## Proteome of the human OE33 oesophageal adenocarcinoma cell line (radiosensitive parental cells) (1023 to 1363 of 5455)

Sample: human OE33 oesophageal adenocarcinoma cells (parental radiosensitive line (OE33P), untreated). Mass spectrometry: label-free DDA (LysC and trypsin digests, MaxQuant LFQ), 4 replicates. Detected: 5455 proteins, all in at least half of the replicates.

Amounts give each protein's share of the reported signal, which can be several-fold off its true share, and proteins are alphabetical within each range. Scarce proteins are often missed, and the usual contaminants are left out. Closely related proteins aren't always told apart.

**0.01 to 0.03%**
Aladin (AAAS); ATP-binding cassette sub-family F member 1 (ABCF1); ATP-binding cassette sub-family F member 2 (ABCF2); sn-1-specific diacylglycerol lipase ABHD11 (ABHD11); 3-ketoacyl-CoA thiolase, mitochondrial (ACAA2); Complex I assembly factor ACAD9, mitochondrial (ACAD9); Apoptotic chromatin condensation inducer in the nucleus (ACIN1); Cytosolic acyl coenzyme A thioester hydrolase (ACOT7); Acyl-coenzyme A thioesterase 9, mitochondrial (ACOT9); Disintegrin and metalloproteinase domain-containing protein 9 (ADAM9); Acireductone dioxygenase (ADI1); Adenosine kinase (ADK); ADP-dependent glucokinase (ADPGK); Adenylosuccinate synthetase isozyme 2 (ADSS2); Afadin (AFDN); Aldehyde dehydrogenase family 16 member A1 (ALDH16A1); Fructose-bisphosphate aldolase C (ALDOC); AP-1 complex subunit mu-2 (AP1M2); AP-2 complex subunit mu (AP2M1); AP-3 complex subunit beta-1 (AP3B1); AP-3 complex subunit delta-1 (AP3D1); Apoptosis inhibitor 5 (API5); Amyloid beta precursor like protein 2 (APLP2); Apolipoprotein L2 (APOL2).
RNA helicase aquarius (AQR); Rho GTPase-activating protein 1 (ARHGAP1); Rho GTPase-activating protein 18 (ARHGAP18); Ataxin-10 (ATXN10); Ataxin-2-like protein (ATXN2L); BAG family molecular chaperone regulator 2 (BAG2); BAG family molecular chaperone regulator 3 (BAG3); B-cell receptor-associated protein 29 (BCAP29); Ribosome biogenesis protein BMS1 homolog (BMS1); Transcription factor BTF3 (BTF3); Protein BUD31 homolog (BUD31); Uncharacterized protein C11orf98 (C11orf98); Complement component 1 Q subcomponent-binding protein, mitochondrial (C1QBP); Calcium-binding protein 39 (CAB39); Histone-arginine methyltransferase CARM1 (CARM1); Calpastatin (CAST); Core-binding factor subunit beta (CBFB); PAT complex subunit CCDC47 (CCDC47); Coiled-coil domain-containing protein 6 (CCDC6); CD109 antigen (CD109); Cell division cycle 5-like protein (CDC5L); Cyclin-dependent kinase 12 (CDK12); CCAAT/enhancer-binding protein zeta (CEBPZ); Ceramide synthase 2 (CERS2).
Cilia- and flagella-associated protein 20 (CFAP20); Cyclin-dependent kinases regulatory subunit 1 (CKS1B); Clathrin interactor 1 (CLINT1); CAP-Gly domain-containing linker protein 1 (CLIP1); Putative lipid scramblase CLPTM1 (CLPTM1); Clathrin light chain A (CLTA); Calponin-2 (CNN2); Cytochrome c oxidase assembly factor 3 homolog, mitochondrial (COA3); Bifunctional coenzyme A synthase (COASY); Cytochrome c oxidase subunit 5B, mitochondrial (COX5B); Carboxypeptidase D (CPD); Oxygen-dependent coproporphyrinogen-III oxidase, mitochondrial (CPOX); Cleavage and polyadenylation specificity factor subunit 7 (CPSF7); Quinone oxidoreductase (CRYZ); Casein kinase II subunit alpha' (CSNK2A2); CTP synthase 1 (CTPS1); Lysosomal protective protein (CTSA); Cathepsin B (CTSB); Cathepsin D (CTSD); Cytochrome c1, heme protein, mitochondrial (CYC1); DAZ-associated protein 1 (DAZAP1); Dynactin subunit 1 (DCTN1); L-xylulose reductase (DCXR); Probable ATP-dependent RNA helicase DDX23 (DDX23).
ATP-dependent RNA helicase DDX42 (DDX42); Probable ATP-dependent RNA helicase DDX47 (DDX47); ATP-dependent RNA helicase DDX54 (DDX54); ATP-dependent RNA helicase DHX29 (DHX29); ATP-dependent DNA/RNA helicase DHX36 (DHX36); Disco-interacting protein 2 homolog B (DIP2B); DnaJ homolog subfamily B member 11 (DNAJB11); DnaJ homolog subfamily C member 10 (DNAJC10); DnaJ homolog subfamily C member 9 (DNAJC9); Dynamin-1-like protein (DNM1L); Protein C-mannosyl-transferase DPY19L1 (DPY19L1); Developmentally-regulated GTP-binding protein 1 (DRG1); Desmoglein-2 (DSG2); Cytoplasmic dynein 1 intermediate chain 2 (DYNC1I2); Probable rRNA-processing protein EBP2 (EBNA1BP2); 3-beta-hydroxysteroid-Delta(8),Delta(7)-isomerase (EBP); Delta(3,5)-Delta(2,4)-dienoyl-CoA isomerase, mitochondrial (ECH1); Proteasome adapter and scaffold protein ECM29 (ECPAS); Enhancer of mRNA-decapping protein 4 (EDC4); Early endosome antigen 1 (EEA1); Eukaryotic translation elongation factor 1 epsilon-1 (EEF1E1); Eukaryotic translation initiation factor 2A (EIF2A); Eukaryotic translation initiation factor 3 subunit H (EIF3H); Eukaryotic translation initiation factor 3 subunit J (EIF3J).
Ribosomal RNA small subunit methyltransferase NEP1 (EMG1); Band 4.1-like protein 2 (EPB41L2); Ephrin type-A receptor 2 (EPHA2); Epidermal growth factor receptor kinase substrate 8-like protein 2 (EPS8L2); Ergosterol biosynthetic protein 28 homolog (ERG28); Persulfide dioxygenase ETHE1, mitochondrial (ETHE1); Exosome complex component RRP41 (EXOSC4); Junctional adhesion molecule A (F11R); Fatty acid-binding protein 5 (FABP5); Protein FAM98B (FAM98B); Fanconi anemia group I protein (FANCI); Farnesyl pyrophosphate synthase (FDPS); Fermitin family homolog 1 (FERMT1); Peptidyl-prolyl cis-trans isomerase FKBP1A (FKBP1A); pre-rRNA 2'-O-ribose RNA methyltransferase FTSJ3 (FTSJ3); Far upstream element-binding protein 3 (FUBP3); Polypeptide N-acetylgalactosaminyltransferase 3 (GALNT3); Glutamate--cysteine ligase catalytic subunit (GCLC); Rab GDP dissociation inhibitor alpha (GDI1); Gem-associated protein 4 (GEMIN4); ATPase GET3 (GET3); Elongation factor G, mitochondrial (GFM1); Gamma-glutamylcyclotransferase (GGCT); Guanine nucleotide-binding protein G(i) subunit alpha-2 (GNAI2).
GPI-anchor transamidase component GPAA1 (GPAA1); Glypican-1 (GPC1); COP9 signalosome complex subunit 1 (GPS1); Histidine--tRNA ligase, cytoplasmic (HARS1); Histone acetyltransferase type B catalytic subunit (HAT1); Host cell factor 1 (HCFC1); Haloacid dehalogenase-like hydrolase domain-containing 5 (HDHD5); E3 ubiquitin-protein ligase HECTD1 (HECTD1); Hepatocyte growth factor-regulated tyrosine kinase substrate (HGS); Adenosine 5'-monophosphoramidase HINT1 (HINT1); Hydroxymethylglutaryl-CoA synthase, cytoplasmic (HMGCS1); Heterogeneous nuclear ribonucleoprotein H2 (HNRNPH2); Hsp70-binding protein 1 (HSPBP1); Protein HTATIP2 (HTATIP2); 17S U2 SnRNP complex component HTATSF1 (HTATSF1); Isopentenyl-diphosphate Delta-isomerase 1 (IDI1); Insulin-like growth factor 2 mRNA-binding protein 2 (IGF2BP2); Cation-independent mannose-6-phosphate receptor (IGF2R); Inverted formin-2 (INF2); Importin-5 (IPO5); Ubiquitin-like protein ISG15 (ISG15); Inositol 1,4,5-trisphosphate-gated calcium channel ITPR3 (ITPR3); Involucrin (IVL); Kinesin-like protein KIFC1 (KIFC1).
Kinesin light chain 1 (KLC1); Kallikrein-6 (KLK6); Importin subunit alpha-3 (KPNA4); Importin subunit alpha-7 (KPNA6); KRR1 small subunit processome component homolog (KRR1); Laminin subunit alpha-5 (LAMA5); Lysosome-associated membrane glycoprotein 1 (LAMP1); Delta(14)-sterol reductase LBR (LBR); Mitochondrial proton/calcium exchanger protein (LETM1); Protein ERGIC-53 (LMAN1); Alpha-2-macroglobulin receptor-associated protein (LRPAP1); Large subunit GTPase 1 homolog (LSG1); Luc7-like protein 3 (LUC7L3); Protein mago nashi homolog 2 (MAGOHB/MAGOH); Alpha-mannosidase 2 (MAN2A1); Membrane-bound acylglycerophosphatidylinositol O-acyltransferase MBOAT7 (MBOAT7); Mediator of DNA damage checkpoint protein 1 (MDC1); Malonyl-CoA decarboxylase, mitochondrial (MLYCD); MOB kinase activator 1A (MOB1A/MOB1B); 3-mercaptopyruvate sulfurtransferase (MPST); Methylthioribose-1-phosphate isomerase (MRI1); Large ribosomal subunit protein mL38 (MRPL38); Small ribosomal subunit protein uS2m (MRPS2); mRNA turnover protein 4 homolog (MRTO4).
Monofunctional C1-tetrahydrofolate synthase, mitochondrial (MTHFD1L); Myeloid-derived growth factor (MYDGF); Nucleosome assembly protein 1-like 4 (NAP1L4); Nuclear receptor coactivator 5 (NCOA5); Protein NDRG1 (NDRG1); NADH dehydrogenase [ubiquinone] 1 alpha subcomplex subunit 13 (NDUFA13); NADH dehydrogenase [ubiquinone] 1 alpha subcomplex assembly factor 2 (NDUFAF2); NADH dehydrogenase [ubiquinone] 1 alpha subcomplex assembly factor 3 (NDUFAF3); NADH dehydrogenase [ubiquinone] 1 beta subcomplex subunit 4 (NDUFB4); NADH dehydrogenase [ubiquinone] iron-sulfur protein 2, mitochondrial (NDUFS2); Protein Niban 2 (NIBAN2); MKI67 FHA domain-interacting nucleolar phosphoprotein (NIFK); Protein NipSnap homolog 1 (NIPSNAP1); Protein NipSnap homolog 2 (NIPSNAP2); Glycylpeptide N-tetradecanoyltransferase 1 (NMT1); Nucleolar complex protein 2 homolog (NOC2L); Ribosome biogenesis protein NSA2 homolog (NSA2); Vesicle-fusing ATPase (NSF); 28S rRNA (cytosine-C(5))-methyltransferase (NSUN5); Nucleobindin-1 (NUCB1); Cleavage and polyadenylation specificity factor subunit 5 (NUDT21); Nuclear pore complex protein Nup160 (NUP160); Protein O-GlcNAcase (OGA); Dynamin-like GTPase OPA1, mitochondrial (OPA1).
Mitochondrial inner membrane protein OXA1L (OXA1L); Endoplasmic reticulum protein SC65 (P3H4); Serine/threonine-protein kinase PAK 2 (PAK2); Phosphoenolpyruvate carboxykinase [GTP], mitochondrial (PCK2); Prenylcysteine oxidase 1 (PCYOX1); Pyridoxal-dependent decarboxylase domain-containing protein 1 (PDXDC1); Pyridoxal kinase (PDXK); Xaa-Pro dipeptidase (PEPD); Prefoldin subunit 2 (PFDN2); ATP-dependent 6-phosphofructokinase, liver type (PFKL); Phosphopentomutase (PGM2); Phosphoacetylglucosamine mutase (PGM3); PHD finger protein 6 (PHF6); Phosphatidylinositol-binding clathrin assembly protein (PICALM); GPI-anchor transamidase component PIGT (PIGT); Serine/threonine-protein kinase N2 (PKN2); Phospholipase A-2-activating protein (PLAA); Pleiotropic regulator 1 (PLRG1); Plastin-1 (PLS1); Phospholipid scramblase 1 (PLSCR1); Plexin-B2 (PLXNB2); Mitochondrial-processing peptidase subunit beta (PMPCB); Polymerase delta-interacting protein 2 (POLDIP2); DNA-directed RNA polymerase I subunit RPA2 (POLR1B).
DNA-directed RNA polymerase II subunit RPB1 (POLR2A); DNA-directed RNA polymerase II subunit RPB2 (POLR2B); Protein phosphatase methylesterase 1 (PPME1); RelA-associated inhibitor (PPP1R13L); Serine/threonine-protein phosphatase 2A 55 kDa regulatory subunit B alpha isoform (PPP2R2A); Protein phosphatase 3 catalytic subunit alpha (PPP3CA); Serine/threonine-protein phosphatase 6 regulatory subunit 3 (PPP6R3); Prolyl endopeptidase (PREP); cAMP-dependent protein kinase type II-alpha regulatory subunit (PRKAR2A); Pre-mRNA-processing factor 40 homolog A (PRPF40A); Ribose-phosphate pyrophosphokinase 1 (PRPS1); Phosphoserine aminotransferase (PSAT1); Proteasome subunit beta type-3 (PSMB3); Proteasome subunit beta type-6 (PSMB6); 26S proteasome regulatory subunit 4 (PSMC1); 26S proteasome non-ATPase regulatory subunit 4 (PSMD4); 26S proteasome non-ATPase regulatory subunit 5 (PSMD5); 26S proteasome non-ATPase regulatory subunit 8 (PSMD8); Proteasome inhibitor PI31 subunit (PSMF1); Paraspeckle component 1 (PSPC1); Pentatricopeptide repeat-containing protein 1, mitochondrial (PTCD1); Inactive tyrosine-protein kinase 7 (PTK7); Pumilio homolog 3 (PUM3); Periodic tryptophan protein 2 homolog (PWP2).
Pyrroline-5-carboxylate reductase 3 (PYCR3); DNA repair protein RAD50 (RAD50); Ras-related protein Ral-B (RALB); RNA-binding protein 12 (RBM12); RNA-binding protein 25 (RBM25); Regulator of chromosome condensation (RCC1); ATP-dependent DNA helicase Q1 (RECQL); Receptor expression-enhancing protein 5 (REEP5); Protein RER1 (RER1); Replication factor C subunit 4 (RFC4); Replication factor C subunit 5 (RFC5); Ras and Rab interactor 1 (RIN1); RNA-binding protein with serine-rich domain 1 (RNPS1); Rho-associated protein kinase 2 (ROCK2); Large ribosomal subunit protein eL38 (RPL38); Ribosomal RNA processing protein 1 homolog A (RRP1); Ribosome biogenesis regulatory protein homolog (RRS1); RNA transcription, translation and transport factor protein (RTRAF); Protein S100-A16 (S100A16); Serine--tRNA ligase, cytoplasmic (SARS1); U4/U6.U5 tri-snRNP-associated protein 1 (SART1); Spliceosome associated factor 3, U4/U6 recycling protein (SART3); Protein scribble homolog (SCRIB); Protein transport protein Sec16A (SEC16A).
SEC23-interacting protein (SEC23IP); Serine incorporator 1 (SERINC1); Splicing factor 3A subunit 2 (SF3A2); Splicing factor 3A subunit 3 (SF3A3); Splicing factor 3B subunit 6 (SF3B6); SH3 domain-binding glutamic acid-rich-like protein 3 (SH3BGRL3); Paired amphipathic helix protein Sin3a (SIN3A); S-phase kinase-associated protein 1 (SKP1); Mitochondrial 2-oxoglutarate/malate carrier protein (SLC25A11); Solute carrier family 2, facilitated glucose transporter member 1 (SLC2A1); Choline transporter-like protein 2 (SLC44A2); SAFB-like transcription modulator (SLTM); Sphingomyelin phosphodiesterase 4 (SMPD4); Small nuclear ribonucleoprotein G (SNRPG/SNRPGP15); NHP2-like protein 1 (SNU13); Kunitz-type protease inhibitor 2 (SPINT2); Sepiapterin reductase (SPR); Spectrin beta chain, non-erythrocytic 2 (SPTBN2); Serine palmitoyltransferase 2 (SPTLC2); Signal recognition particle subunit SRP72 (SRP72); SRSF protein kinase 1 (SRPK1); Serine/arginine-rich splicing factor 5 (SRSF5); Single-stranded DNA-binding protein, mitochondrial (SSBP1); Translocon-associated protein subunit delta (SSR4).
Suppressor of tumorigenicity 14 protein (ST14); Double-stranded RNA-binding protein Staufen homolog 1 (STAU1); STEAP1 protein (STEAP1); Metalloreductase STEAP2 (STEAP2); Serine/threonine-protein kinase 26 (STK26); STE20/SPS1-related proline-alanine-rich protein kinase (STK39); Stomatin-like protein 2, mitochondrial (STOML2); Succinate--CoA ligase [ADP/GDP-forming] subunit alpha, mitochondrial (SUCLG1); Inactive C-alpha-formylglycine-generating enzyme 2 (SUMF2); Small ubiquitin-related modifier 2 (SUMO2); SUN domain-containing protein 1 (SUN1); Symplekin (SYMPK); Synaptogyrin-2 (SYNGR2); Tumor-associated calcium signal transducer 2 (TACSTD2); TATA-binding protein-associated factor 2N (TAF15); Antigen peptide transporter 1 (TAP1); Transcription elongation regulator 1 (TCERG1); Telomere length regulation protein TEL2 homolog (TELO2); THO complex subunit 2 (THOC2); Thimet oligopeptidase (THOP1); Nucleolysin TIAR (TIAL1); Voltage-gated monoatomic cation channel TMEM109 (TMEM109); Transmembrane protein 214 (TMEM214); Tropomodulin-3 (TMOD3).
Translationally-controlled tumor protein (TPT1); Transformer-2 protein homolog alpha (TRA2A); Transformation/transcription domain associated protein (TRRAP); Tumor susceptibility gene 101 protein (TSG101); Thiosulfate sulfurtransferase (TST); Twinfilin-2 (TWF2); Ubiquitin-associated protein 2-like (UBAP2L); Ubiquitin-conjugating enzyme E2 D3 (UBE2D3); Ubiquitin-conjugating enzyme E2 L3 (UBE2L3/UBE2L5); Ubiquitin-conjugating enzyme E2 T (UBE2T); Ubiquitin-conjugating enzyme E2 variant 1 (UBE2V1); E3 ubiquitin-protein ligase UBR5 (UBR5); UBX domain-containing protein 1 (UBXN1); UTP--glucose-1-phosphate uridylyltransferase (UGP2); Protein unc-13 homolog D (UNC13D); Protein unc-45 homolog A (UNC45A); Nucleolar pre-ribosomal-associated protein 1 (URB1); General vesicular transport factor p115 (USO1); Ubiquitin carboxyl-terminal hydrolase 14 (USP14); Ubiquitin carboxyl-terminal hydrolase 5 (USP5); Ubiquitin carboxyl-terminal hydrolase 9X (USP9X); U3 small nucleolar RNA-associated protein 14 homolog A (UTP14A); Synaptic vesicle membrane protein VAT-1 homolog (VAT1); WW domain-binding protein 11 (WBP11).
WD repeat-containing protein 3 (WDR3); Methylosome protein WDR77 (WDR77); Exportin-7 (XPO7); Tyrosine--tRNA ligase, cytoplasmic (YARS1); Zinc finger CCCH-type antiviral protein 1 (ZC3HAV1).